Proteins detected in 100 human MCF10A breast epithelial cells processed in one pot (rows 1–444 of 888)

MCF10A is a non-tumorigenic human mammary epithelial cell line widely used as a model of normal breast epithelium. Samples of only 100 cells were lysed and digested in a single tube with the mild surfactant DDM, then analysed by label-free LC-MS/MS, so mainly the more abundant proteins of the cell are captured.

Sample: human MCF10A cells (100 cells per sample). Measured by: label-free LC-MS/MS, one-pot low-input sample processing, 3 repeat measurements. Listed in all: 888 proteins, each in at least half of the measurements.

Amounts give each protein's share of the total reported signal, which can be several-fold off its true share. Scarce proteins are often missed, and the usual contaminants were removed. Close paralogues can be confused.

Actin, cytoplasmic 2 (ACTG1/ACTB): 10%; Annexin A2 (ANXA2/ANXA2P2): 3.2%; Plectin (PLEC): 3.1%; Vimentin (VIM): 3%; Histone H4 (H4C1): 3%; Histone H2A type 1-J (H2AC14/H2AC12/H2AJ/…): 2.7%; Histone H2B type F-S (H2BC12L/H2BC18/H2BC15/…): 2.1%; Tubulin alpha-1B chain (TUBA1B): 1.9%; Alpha-enolase (ENO1): 1.8%; Pyruvate kinase PKM (PKM): 1.7%; Putative elongation factor 1-alpha-like 3 (EEF1A1P5/EEF1A1): 1.7%; Glyceraldehyde-3-phosphate dehydrogenase (GAPDH): 1.4%; Heat shock protein HSP 90-beta (HSP90AB1): 1.2%; Heat shock cognate 71 kDa protein (HSPA8): 1.1%; Myosin-9 (MYH9): 1.1%; Keratin, type II cytoskeletal 7 (KRT7): 1.1%; 60 kDa heat shock protein, mitochondrial (HSPD1): 1.1%; Histone H3.3 (H3-3A/H3C15/H3-4/…): 1.1%; Filamin-B (FLNB): 1%; Filamin-A (FLNA): 0.93%; 14-3-3 protein zeta/delta (YWHAZ): 0.91%; 78 kDa glucose-regulated protein (GRP78_HUMAN): 0.82%; Tubulin beta chain (TUBB): 0.8%; Neuroblast differentiation-associated protein AHNAK (AHNAK): 0.79%; L-lactate dehydrogenase A chain (LDHA): 0.77%; Protein S100-A2 (S100A2): 0.74%; Prelamin-A/C (LMNA): 0.73%; Peptidyl-prolyl cis-trans isomerase A (PPIA): 0.72%; Histone H1.4 (H1-4): 0.67%; Profilin-1 (PFN1): 0.61%.
ATP synthase F(1) complex subunit beta, mitochondrial (ATP5F1B): 0.6%; Glutathione S-transferase P (GSTP1): 0.6%; Nucleophosmin (NPM1): 0.58%; Elongation factor 2 (EEF2): 0.57%; Protein S100-A6 (S100A6): 0.56%; Nucleolin (NCL): 0.54%; Fatty acid synthase (FASN): 0.45%; Stress-70 protein, mitochondrial (GRP75_HUMAN): 0.44%; Transketolase (TKT): 0.43%; Annexin A1 (ANXA1): 0.43%; Keratin, type I cytoskeletal 18 (KRT18): 0.42%; Fructose-bisphosphate aldolase A (ALDOA): 0.42%; Large ribosomal subunit protein uL10 (RPLP0/RPLP0P6): 0.41%; Heterogeneous nuclear ribonucleoprotein K (HNRNPK): 0.4%; Tropomyosin alpha-4 chain (TPM4): 0.4%; Protein disulfide-isomerase A3 (PDIA3): 0.39%; Endoplasmin (HSP90B1): 0.39%; 14-3-3 protein sigma (SFN): 0.39%; ATP synthase F(1) complex subunit alpha, mitochondrial (ATP5F1A): 0.39%; Serpin B5 (SERPINB5): 0.37%; Alpha-actinin-4 (ACTN4): 0.37%; Heterogeneous nuclear ribonucleoproteins A2/B1 (HNRNPA2B1): 0.36%; L-lactate dehydrogenase B chain (LDHB): 0.36%; Triosephosphate isomerase (TPI1): 0.36%; Large ribosomal subunit protein P2 (RPLP2): 0.35%; 10 kDa heat shock protein, mitochondrial (HSPE1): 0.34%; Peroxiredoxin-1 (PRDX1): 0.34%; Cofilin-1 (CFL1): 0.34%; Phosphoglycerate kinase 1 (PGK1): 0.33%; Heat shock protein HSP 90-alpha (HSP90AA1): 0.32%.
Non-selective voltage-gated ion channel VDAC1 (VDAC1): 0.32%; Heterogeneous nuclear ribonucleoprotein A1 (HNRNPA1/HNRNPA1L2): 0.3%; Transgelin-2 (TAGLN2): 0.28%; Amino acid transporter heavy chain SLC3A2 (SLC3A2): 0.28%; Malate dehydrogenase, mitochondrial (MDH2): 0.27%; Heterogeneous nuclear ribonucleoproteins C1/C2 (HNRNPC): 0.26%; Thymosin beta-10 (TMSB10): 0.25%; Aminopeptidase N (ANPEP): 0.25%; Protein disulfide-isomerase (P4HB): 0.25%; Moesin (MSN): 0.24%; Large ribosomal subunit protein eL8 (RPL7A): 0.24%; Small ribosomal subunit protein uS3 (RPS3): 0.24%; Heterogeneous nuclear ribonucleoprotein U (HNRNPU): 0.24%; Ras GTPase-activating-like protein IQGAP1 (IQGAP1): 0.23%; Large ribosomal subunit protein uL4 (RPL4): 0.23%; Small ribosomal subunit protein uS2 (RPSA): 0.23%; Heat shock 70 kDa protein 1B (HSPA1B/HSPA1A): 0.22%; Annexin A5 (ANXA5): 0.22%; Clathrin heavy chain 1 (CLTC): 0.22%; Eukaryotic initiation factor 4A-I (EIF4A1/EIF4A2): 0.21%; Alpha-actinin-1 (ACTN1): 0.21%; Histone H1.5 (H1-5): 0.2%; ADP/ATP translocase 3 (SLC25A6/SLC25A4): 0.2%; Peptidyl-prolyl cis-trans isomerase B (PPIB): 0.19%; Ubiquitin-ribosomal protein eL40 fusion protein (UBA52/RPS27A/UBB/…): 0.19%; Heat shock protein beta-1 (HSPB1): 0.19%; Desmoplakin (DSP): 0.19%; Small ribosomal subunit protein eS8 (RPS8): 0.18%; Calmodulin (CALM_HUMAN): 0.18%; Small ribosomal subunit protein eS1 (RPS3A): 0.17%.
Chloride intracellular channel protein 1 (CLIC1): 0.17%; Glycogen phosphorylase, brain form (PYGB): 0.17%; Ubiquitin-like modifier-activating enzyme 1 (UBA1): 0.17%; Small ribosomal subunit protein uS4 (RPS9): 0.17%; Prohibitin 1 (PHB1): 0.17%; Elongation factor 1-delta (EEF1D): 0.17%; Large ribosomal subunit protein eL6 (RPL6): 0.17%; Small ribosomal subunit protein uS15 (RPS13): 0.17%; Large ribosomal subunit protein eL13 (RPL13): 0.16%; Peroxiredoxin-6 (PRDX6): 0.16%; Nucleoside diphosphate kinase B (NME2): 0.16%; GTP-binding nuclear protein Ran (RAN): 0.15%; Non-selective voltage-gated ion channel VDAC2 (VDAC2): 0.15%; Small ribosomal subunit protein eS7 (RPS7): 0.15%; Tubulin beta-4B chain (TUBB4B): 0.15%; Glucose-6-phosphate isomerase (GPI): 0.15%; T-complex protein 1 subunit theta (CCT8): 0.15%; Galectin-1 (LGALS1): 0.15%; T-complex protein 1 subunit beta (CCT2): 0.15%; Large ribosomal subunit protein eL18 (RPL18): 0.14%; Actin, alpha cardiac muscle 1 (ACTC1/ACTG2/ACTA2/…): 0.14%; 14-3-3 protein epsilon (YWHAE): 0.14%; Myosin light polypeptide 6 (MYL6): 0.14%; Large ribosomal subunit protein uL22 (RPL17): 0.14%; Eukaryotic translation initiation factor 5A-1 (EIF5A): 0.14%; Elongation factor 1-gamma (EEF1G): 0.14%; Large ribosomal subunit protein uL30 (RPL7): 0.14%; Small ribosomal subunit protein uS5 (RPS2): 0.14%; Small ribosomal subunit protein RACK1 (RACK1): 0.14%; Calnexin (CANX): 0.14%.
Protein S100-A11 (S100A11): 0.14%; Fascin (FSCN1): 0.14%; Prohibitin-2 (PHB2): 0.14%; Small ribosomal subunit protein uS13 (RPS18): 0.13%; Transitional endoplasmic reticulum ATPase (VCP): 0.13%; Large ribosomal subunit protein uL2 (RPL8): 0.13%; Large ribosomal subunit protein uL3 (RPL3): 0.13%; Cytoskeleton-associated protein 4 (CKAP4): 0.13%; Small ribosomal subunit protein eS4, X isoform (RPS4X/RPS4Y2): 0.12%; Large ribosomal subunit protein uL11 (RPL12): 0.12%; Protein disulfide-isomerase A6 (PDIA6): 0.12%; Spectrin alpha chain, non-erythrocytic 1 (SPTAN1): 0.12%; Poly [ADP-ribose] polymerase 1 (PARP1): 0.12%; Small ribosomal subunit protein uS9 (RPS16): 0.12%; Prothymosin alpha (PTMA): 0.12%; Bifunctional glutamate/proline--tRNA ligase (EPRS1): 0.12%; Coactosin-like protein (COTL1): 0.12%; Core histone macro-H2A.1 (MACROH2A1): 0.12%; Heterogeneous nuclear ribonucleoprotein M (HNRNPM): 0.12%; T-complex protein 1 subunit delta (CCT4): 0.11%; T-complex protein 1 subunit gamma (CCT3): 0.11%; Calreticulin (CALR): 0.11%; Integrin beta-4 (ITGB4): 0.11%; Polyadenylate-binding protein 1 (PABPC1/PABPC3): 0.11%; Large ribosomal subunit protein eL31 (RPL31): 0.11%; Protein disulfide-isomerase A4 (PDIA4): 0.11%; Vinculin (VCL): 0.11%; Elongation factor Tu, mitochondrial (TUFM): 0.1%; ADP-ribosylation factor 3 (ARF3/ARF1): 0.1%; Small ribosomal subunit protein eS25 (RPS25): 0.1%.
Small ribosomal subunit protein uS17 (RPS11): 0.1%; Protein S100-A10 (S100A10): 0.1%; Talin-1 (TLN1): 0.1%; Protein SET (SET/SETSIP): 0.1%; Keratin, type II cytoskeletal 8 (KRT8): 0.1%; Polypyrimidine tract-binding protein 1 (PTBP1): 0.1%; Adenylyl cyclase-associated protein 1 (CAP1): 0.1%; Small ribosomal subunit protein uS11 (RPS14): 0.1%; Annexin A3 (ANXA3): 0.099%; Cytoplasmic dynein 1 heavy chain 1 (DYNC1H1): 0.098%; Sodium/potassium-transporting ATPase subunit alpha-1 (ATP1A1): 0.098%; Dolichyl-diphosphooligosaccharide--protein glycosyltransferase subunit 1 (RPN1): 0.098%; Heterogeneous nuclear ribonucleoprotein Q (SYNCRIP): 0.098%; Splicing factor, proline- and glutamine-rich (SFPQ): 0.097%; Complement component 1 Q subcomponent-binding protein, mitochondrial (C1QBP): 0.096%; Staphylococcal nuclease domain-containing protein 1 (SND1): 0.096%; Large ribosomal subunit protein uL1 (RPL10A): 0.095%; Thymosin beta-4 (TMSB4X): 0.095%; Spliceosome RNA helicase DDX39B (DDX39B): 0.094%; T-complex protein 1 subunit zeta (CCT6A): 0.093%; Y-box-binding protein 1 (YBX1): 0.093%; Plasminogen activator inhibitor 1 RNA-binding protein (PAIRB_HUMAN): 0.093%; Fumarate hydratase, mitochondrial (FH): 0.092%; Large ribosomal subunit protein uL23 (RPL23A): 0.092%; X-ray repair cross-complementing protein 6 (XRCC6): 0.091%; T-complex protein 1 subunit alpha (TCP1): 0.091%; Microtubule-associated protein 4 (MAP4): 0.091%; Neutral alpha-glucosidase AB (GANAB): 0.089%; Hepatoma-derived growth factor (HDGF): 0.088%; Poly(rC)-binding protein 1 (PCBP1): 0.087%.
Rho GDP-dissociation inhibitor 1 (ARHGDIA): 0.087%; Importin subunit beta-1 (KPNB1): 0.087%; ATP-dependent RNA helicase A (DHX9): 0.087%; Large ribosomal subunit protein uL29 (RPL35): 0.086%; Lamin-B1 (LMNB1): 0.086%; Large ribosomal subunit protein eL33 (RPL35A): 0.086%; Tropomyosin alpha-3 chain (TPM3): 0.085%; Small ribosomal subunit protein eS19 (RPS19): 0.085%; Farnesyl pyrophosphate synthase (FDPS): 0.085%; Serine hydroxymethyltransferase, mitochondrial (SHMT2): 0.085%; Large ribosomal subunit protein eL14 (RPL14): 0.084%; Proliferation-associated protein 2G4 (PA2G4): 0.083%; Thioredoxin (TXN): 0.079%; Serine/arginine-rich splicing factor 3 (SRSF3): 0.079%; 14-3-3 protein beta/alpha (YWHAB): 0.079%; ATP-dependent 6-phosphofructokinase, platelet type (PFKP): 0.079%; Protein S100-A16 (S100A16): 0.078%; Phosphatidylethanolamine-binding protein 1 (PEBP1): 0.078%; Heterogeneous nuclear ribonucleoprotein H (HNRNPH1): 0.077%; Dihydropyrimidinase-related protein 2 (DPYSL2): 0.076%; WD repeat-containing protein 1 (WDR1): 0.076%; Serpin H1 (SERPINH1): 0.076%; Myosin regulatory light chain 12A (MYL12A/MYL12B/MYL9): 0.075%; T-complex protein 1 subunit epsilon (CCT5): 0.075%; Stathmin (STMN1): 0.073%; Tubulin alpha-4A chain (TUBA4A): 0.073%; Large ribosomal subunit protein uL5 (RPL11): 0.072%; Cathepsin D (CTSD): 0.072%; Large ribosomal subunit protein eL27 (RPL27): 0.072%; Adenosylhomocysteinase (AHCY): 0.07%.
Heterogeneous nuclear ribonucleoprotein D0 (HNRNPD): 0.069%; Integrin beta-1 (ITGB1): 0.069%; Heterogeneous nuclear ribonucleoprotein A3 (HNRNPA3): 0.069%; Small ribosomal subunit protein eS17 (RPS17): 0.068%; Adenosine 5'-monophosphoramidase HINT1 (HINT1): 0.068%; Histone H2B type 2-E (H2BC21/H2BC17/H2BC11/…): 0.068%; Large ribosomal subunit protein uL13 (RPL13A/RPL13AP3): 0.068%; Small ribosomal subunit protein eS6 (RPS6): 0.067%; Parathymosin (PTMS): 0.067%; Hypoxia up-regulated protein 1 (HYOU1): 0.067%; Small ribosomal subunit protein uS8 (RPS15A): 0.066%; Large ribosomal subunit protein eL21 (RPL21): 0.066%; Large ribosomal subunit protein eL22 (RPL22): 0.066%; Small ribosomal subunit protein eS24 (RPS24): 0.065%; Ribosome-binding protein 1 (RRBP1): 0.065%; Glutamate dehydrogenase 1, mitochondrial (GLUD1/GLUD2): 0.065%; Nascent polypeptide-associated complex subunit alpha (NACA): 0.065%; ADP/ATP translocase 2 (SLC25A5): 0.065%; Caveolin-1 (CAV1): 0.064%; Large ribosomal subunit protein eL29 (RPL29): 0.064%; Trifunctional enzyme subunit alpha, mitochondrial (HADHA): 0.063%; Spectrin beta chain, non-erythrocytic 1 (SPTBN1): 0.063%; Large neutral amino acids transporter small subunit 1 (SLC7A5): 0.062%; High mobility group protein HMG-I/HMG-Y (HMGA1): 0.062%; Phosphate carrier protein, mitochondrial (MPCP_HUMAN): 0.062%; Large ribosomal subunit protein eL34 (RPL34): 0.061%; Elongation factor 1-beta (EEF1B2): 0.061%; Polymerase I and transcript release factor (PTRF_HUMAN): 0.061%; Brain acid soluble protein 1 (BASP1): 0.06%; Transaldolase (TALDO1): 0.059%.
Threonine--tRNA ligase 1, cytoplasmic (TARS1): 0.059%; Parkinson disease protein 7 (PARK7): 0.059%; RuvB-like 1 (RUVBL1): 0.059%; Heat shock 70 kDa protein 4 (HSPA4): 0.059%; Histone H1.2 (H1-2): 0.058%; Large ribosomal subunit protein uL6 (RPL9): 0.057%; Perilipin-3 (PLIN3): 0.057%; Large ribosomal subunit protein uL18 (RPL5): 0.057%; Ferritin heavy chain (FTH1): 0.057%; Peroxiredoxin-2 (PRDX2): 0.057%; Eukaryotic translation initiation factor 4 gamma 1 (EIF4G1): 0.056%; Ras-related protein Rab-1B (RAB1B): 0.056%; Large ribosomal subunit protein eL15 (RPL15): 0.056%; Interleukin enhancer-binding factor 2 (ILF2): 0.056%; Caldesmon (CALD1): 0.056%; F-actin-capping protein subunit alpha-1 (CAPZA1): 0.055%; 14-3-3 protein gamma (YWHAG): 0.055%; T-complex protein 1 subunit eta (CCT7): 0.055%; RNA-binding motif protein, X chromosome (RBMX/RBMXL1): 0.055%; 6-phosphogluconate dehydrogenase, decarboxylating (PGD): 0.054%; Actin-related protein 2/3 complex subunit 4 (ARPC4): 0.054%; Isoleucine--tRNA ligase, cytoplasmic (IARS1): 0.054%; Dolichyl-diphosphooligosaccharide--protein glycosyltransferase subunit 2 (RPN2): 0.054%; Septin-2 (SEPTIN2): 0.053%; X-ray repair cross-complementing protein 5 (XRCC5): 0.053%; Eukaryotic translation initiation factor 2 subunit 3 (EIF2S3/EIF2S3B): 0.052%; Far upstream element-binding protein 2 (KHSRP): 0.052%; Probable ATP-dependent RNA helicase DDX17 (DDX17): 0.051%; Nucleolar RNA helicase 2 (DDX21): 0.051%; DNA-dependent protein kinase catalytic subunit (PRKDC): 0.05%.
C-1-tetrahydrofolate synthase, cytoplasmic (MTHFD1): 0.05%; Proteasome subunit alpha type-5 (PSMA5): 0.05%; Bifunctional phosphoribosylaminoimidazole carboxylase/phosphoribosylaminoimidazole succinocarboxamide synthetase (PAICS): 0.05%; Protein AHNAK2 (AHNAK2): 0.05%; Small ribosomal subunit protein eS26 (RPS26/RPS26P11): 0.05%; Peptidyl-prolyl cis-trans isomerase FKBP4 (FKBP4): 0.049%; Heterogeneous nuclear ribonucleoprotein R (HNRNPR): 0.049%; Eukaryotic translation initiation factor 4H (EIF4H): 0.049%; Guanine nucleotide-binding protein G(I)/G(S)/G(T) subunit beta-1 (GNB1): 0.049%; Rab GDP dissociation inhibitor beta (GDI2): 0.049%; Ezrin (EZR): 0.049%; Large ribosomal subunit protein eL24 (RPL24): 0.048%; Glycine--tRNA ligase (GARS1): 0.048%; Hexokinase-1 (HK1): 0.048%; Inosine-5'-monophosphate dehydrogenase 2 (IMPDH2): 0.048%; Junction plakoglobin (JUP): 0.048%; Non-POU domain-containing octamer-binding protein (NONO): 0.047%; ATP-citrate synthase (ACLY): 0.047%; Tyrosine--tRNA ligase, cytoplasmic (YARS1): 0.047%; Peptidyl-prolyl cis-trans isomerase FKBP5 (FKBP5): 0.047%; Poly(rC)-binding protein 2 (PCBP2): 0.047%; Small ribosomal subunit protein uS10 (RPS20): 0.046%; Alanine--tRNA ligase, cytoplasmic (AARS1): 0.046%; Ras-related protein Rab-7a (RAB7A): 0.046%; Histone H2A.Z (H2AZ1/H2AZ2): 0.045%; Matrin-3 (MATR3): 0.045%; Leucine-rich repeat-containing protein 59 (LRRC59): 0.045%; Bifunctional purine biosynthesis protein ATIC (ATIC): 0.045%; MICOS complex subunit MIC60 (IMMT): 0.045%; Zyxin (ZYX): 0.045%.
Proteasome subunit alpha type-7 (PSMA7): 0.045%; Large ribosomal subunit protein eL19 (RPL19): 0.045%; Small ribosomal subunit protein eS28 (RPS28): 0.044%; Heterogeneous nuclear ribonucleoprotein F (HNRNPF): 0.044%; Calcyclin-binding protein (CACYBP): 0.044%; Aconitate hydratase, mitochondrial (ACO2): 0.044%; Citrate synthase, mitochondrial (CS): 0.044%; Far upstream element-binding protein 1 (FUBP1): 0.044%; Adenylate kinase 2, mitochondrial (AK2): 0.043%; Single-stranded DNA-binding protein, mitochondrial (SSBP1): 0.043%; Ribosomal protein uL24-like (RPL26L1/RPL26): 0.043%; Macrophage-capping protein (CAPG): 0.043%; Myosin-10 (MYH10): 0.043%; Trifunctional enzyme subunit beta, mitochondrial (HADHB): 0.043%; Fructose-bisphosphate aldolase C (ALDOC): 0.043%; Small ribosomal subunit protein uS12 (RPS23): 0.043%; Serine/arginine-rich splicing factor 1 (SRSF1): 0.043%; Annexin A8 (ANXA8): 0.043%; Actin-related protein 3 (ACTR3): 0.042%; Small ribosomal subunit protein eS10 (RPS10): 0.042%; Basigin (BSG): 0.042%; Proteasome subunit alpha type-1 (PSMA1): 0.042%; 14-3-3 protein theta (YWHAQ): 0.041%; Heat shock protein 105 kDa (HSPH1): 0.041%; Malate dehydrogenase, cytoplasmic (MDH1): 0.041%; Phosphoglycerate mutase 1 (PGAM1/PGAM2/PGAM4): 0.041%; ATP synthase peripheral stalk subunit OSCP, mitochondrial (ATP5PO): 0.041%; Aspartate aminotransferase, mitochondrial (GOT2): 0.041%; Large ribosomal subunit protein eL28 (RPL28): 0.04%; RuvB-like 2 (RUVBL2): 0.04%.
Acetyl-CoA acetyltransferase, mitochondrial (ACAT1): 0.039%; Dolichyl-diphosphooligosaccharide--protein glycosyltransferase 48 kDa subunit (DDOST): 0.039%; Cytochrome c oxidase subunit 5B, mitochondrial (COX5B): 0.039%; Large ribosomal subunit protein uL15 (RPL27A): 0.038%; Kinesin-1 heavy chain (KIF5B): 0.038%; Reticulon-4 (RTN4): 0.038%; Eukaryotic translation initiation factor 2 subunit 1 (EIF2S1): 0.037%; Eukaryotic translation initiation factor 3 subunit H (EIF3H): 0.037%; ATP-dependent RNA helicase DDX3X (DDX3X/DDX3Y): 0.037%; Sulfide:quinone oxidoreductase, mitochondrial (SQOR): 0.037%; Src substrate cortactin (CTTN): 0.036%; Y-box-binding protein 3 (YBX3): 0.035%; Ribonuclease inhibitor (RNH1): 0.035%; Coatomer subunit delta (ARCN1): 0.035%; Heat shock protein 75 kDa, mitochondrial (TRAP1): 0.035%; Small nuclear ribonucleoprotein Sm D2 (SNRPD2): 0.035%; Protein NDRG1 (NDRG1): 0.034%; Stress-induced-phosphoprotein 1 (STIP1): 0.034%; Ras GTPase-activating protein-binding protein 1 (G3BP1): 0.034%; Coatomer subunit alpha (COPA): 0.034%; 5'-nucleotidase (NT5E): 0.034%; Protein S100-A13 (S100A13): 0.034%; Coatomer subunit beta' (COPB2): 0.033%; Interleukin enhancer-binding factor 3 (ILF3): 0.033%; Ubiquitin-conjugating enzyme E2 N (UBE2N/UBE2NL): 0.033%; Nuclear ubiquitous casein and cyclin-dependent kinase substrate 1 (NUCKS1): 0.033%; Splicing factor 3B subunit 3 (SF3B3): 0.033%; Adenine phosphoribosyltransferase (APRT): 0.033%; Lysine--tRNA ligase (KARS1): 0.033%; D-3-phosphoglycerate dehydrogenase (PHGDH): 0.033%.
Lamina-associated polypeptide 2, isoforms beta/gamma (TMPO): 0.033%; Proteasome subunit alpha type-2 (PSMA2): 0.033%; 26S proteasome non-ATPase regulatory subunit 2 (PSMD2): 0.032%; Transcription intermediary factor 1-beta (TRIM28): 0.032%; Small ribosomal subunit protein uS7 (RPS5): 0.032%; Cytochrome c oxidase subunit 2 (MT-CO2): 0.032%; Proteasome subunit alpha type-6 (PSMA6): 0.031%; Ras-related protein Rab-11B (RAB11B/RAB11A): 0.031%; Thioredoxin-dependent peroxide reductase, mitochondrial (PRDX3): 0.031%; Leucine--tRNA ligase, cytoplasmic (LARS1): 0.031%; 3-hydroxyacyl-CoA dehydrogenase type-2 (HSD17B10): 0.031%; Aspartate--tRNA ligase, cytoplasmic (DARS1): 0.031%; Eukaryotic translation initiation factor 3 subunit B (EIF3B): 0.03%; Peroxiredoxin-5, mitochondrial (PRDX5): 0.03%; S-adenosylmethionine synthase isoform type-2 (MAT2A): 0.03%; Septin-9 (SEPTIN9): 0.03%; Laminin subunit beta-3 (LAMB3): 0.03%; Small nuclear ribonucleoprotein-associated proteins B and B' (SNRPB/SNRPN): 0.03%; Ras-related protein Rab-6A (RAB6A): 0.03%; Acidic leucine-rich nuclear phosphoprotein 32 family member A (ANP32A): 0.03%; Coronin-1C (CORO1C): 0.03%; Heterogeneous nuclear ribonucleoprotein A0 (HNRNPA0): 0.03%; Calumenin (CALU): 0.03%; Laminin subunit gamma-2 (LAMC2): 0.03%; Catenin alpha-1 (CTNNA1): 0.03%; Eukaryotic translation initiation factor 4B (EIF4B): 0.03%; Zinc-alpha-2-glycoprotein (AZGP1): 0.03%; Glucosidase 2 subunit beta (PRKCSH): 0.029%; Tubulin beta-6 chain (TUBB6): 0.029%; Tubulin-specific chaperone A (TBCA): 0.029%.
Large ribosomal subunit protein uL14 (RPL23): 0.029%; Stomatin (STOM): 0.029%; Sarcoplasmic/endoplasmic reticulum calcium ATPase 2 (ATP2A2): 0.029%; Tubulin--tyrosine ligase-like protein 12 (TTLL12): 0.028%; N-alpha-acetyltransferase 15, NatA auxiliary subunit (NAA15): 0.028%; Lamin-B2 (LMNB2): 0.028%; Cytoplasmic dynein 1 intermediate chain 2 (DYNC1I2): 0.028%; Leucine-rich PPR motif-containing protein, mitochondrial (LRPPRC): 0.028%; Kinectin (KTN1): 0.028%; Integrin alpha-6 (ITGA6): 0.028%; Exportin-2 (CSE1L): 0.028%; Aldo-keto reductase family 1 member B1 (AKR1B1): 0.028%; Valine--tRNA ligase (VARS1): 0.028%; Cysteine and glycine-rich protein 1 (CSRP1): 0.028%; Eukaryotic translation initiation factor 3 subunit A (EIF3A): 0.027%; Proteasome subunit alpha type-4 (PSMA4): 0.027%; Very long-chain specific acyl-CoA dehydrogenase, mitochondrial (ACADVL): 0.027%; Endoplasmic reticulum resident protein 29 (ERP29): 0.027%; Niban-like protein 1 (NIBL1_HUMAN): 0.027%; Histone H1.3 (H1-3): 0.027%; Isoleucine--tRNA ligase, mitochondrial (IARS2): 0.027%; Ran-specific GTPase-activating protein (RANBP1): 0.027%; Nucleoprotein TPR (TPR): 0.027%; 2,4-dienoyl-CoA reductase [(3E)-enoyl-CoA-producing], mitochondrial (DECR1): 0.026%; Cell division control protein 42 homolog (CDC42): 0.026%; F-actin-capping protein subunit beta (CAPZB): 0.026%; Dihydrolipoyllysine-residue succinyltransferase component of 2-oxoglutarate dehydrogenase complex, mitochondrial (DLST): 0.026%; Cytochrome b-c1 complex subunit 1, mitochondrial (UQCRC1): 0.026%; Small nuclear ribonucleoprotein Sm D3 (SNRPD3): 0.026%; Serine/arginine repetitive matrix protein 2 (SRRM2): 0.026%.
ATP synthase peripheral stalk subunit b, mitochondrial (ATP5PB): 0.025%; RNA-binding protein FUS (FUS): 0.025%; Ladinin-1 (LAD1): 0.025%; LIM and SH3 domain protein 1 (LASP1): 0.025%; Transcription factor BTF3 (BTF3): 0.025%; Vigilin (HDLBP): 0.025%; ATP synthase peripheral stalk subunit F6, mitochondrial (ATP5PF): 0.025%; Stomatin-like protein 2, mitochondrial (STOML2): 0.025%; ATP synthase F(1) complex subunit delta, mitochondrial (ATP5F1D): 0.025%; Proteasome subunit beta type-5 (PSMB5): 0.025%; Histidine--tRNA ligase, cytoplasmic (SYHC_HUMAN): 0.025%; Large ribosomal subunit protein eL30 (RPL30): 0.025%; Purine nucleoside phosphorylase (PNP): 0.025%; Nicotinamide N-methyltransferase (NNMT): 0.025%; Calpain small subunit 1 (CAPNS1): 0.025%; GDP-L-fucose synthase (GFUS): 0.025%; Treacle protein (TCOF1): 0.024%; Drebrin (DBN1): 0.024%; Ribosomal L1 domain-containing protein 1 (RSL1D1): 0.024%; Eukaryotic translation initiation factor 3 subunit L (EIF3L): 0.024%; Nucleosome assembly protein 1-like 4 (NAP1L4): 0.024%; FACT complex subunit SPT16 (SUPT16H): 0.024%; ATP-binding cassette sub-family E member 1 (ABCE1): 0.024%; ATP synthase F(0) complex subunit g, mitochondrial (ATP5MG): 0.024%.

The top of the list is dominated by cytoskeletal proteins (actin, plectin, vimentin, tubulin, filamins), core histones and glycolytic enzymes, as expected for a cultured-cell proteome sampled at low input. Epithelial and basal-like mammary markers are prominent, including keratins 7 and 18, 14-3-3 sigma (SFN), maspin (SERPINB5) and S100A2. Values are each protein's share of total measured intensity, not absolute amounts, and the three replicates are technical repeats, not independent biological samples.